## ilvE (Branched-chain-amino-acid aminotransferase), Akkermansia muciniphila

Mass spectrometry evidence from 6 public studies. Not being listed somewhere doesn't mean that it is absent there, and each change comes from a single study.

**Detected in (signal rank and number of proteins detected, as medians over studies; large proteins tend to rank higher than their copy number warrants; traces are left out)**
- cultured cells	rank 450 of 1400 (4 studies, 96 to 790)
- feces (Mus musculus with Bacteroides caecimuris with Akkermansia muciniphila)	rank 920 of 3900 (1 study)

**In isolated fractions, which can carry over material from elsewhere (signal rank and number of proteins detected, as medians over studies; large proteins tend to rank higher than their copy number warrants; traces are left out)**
- cultured cells, EV-free supernatant	rank 84 of 1000 (1 study)

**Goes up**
- added Akkermansia muciniphila vs Bacteroides caecimuris alone, in control mice — feces of gnotobiotic mice colonized with Bacteroides caecimuris — quantified only in wild type, +Akkermansia (n=6)
- added Akkermansia muciniphila vs Bacteroides caecimuris alone, in Hsp60-deleted mice — feces of gnotobiotic mice colonized with Bacteroides caecimuris — quantified only in Hsp60 deletion, +Akkermansia (n=6)

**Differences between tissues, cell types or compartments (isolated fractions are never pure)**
- extracellular vesicles vs EV-free supernatant — secreted fractions of Akkermansia muciniphila culture medium — 200x lower (n=3)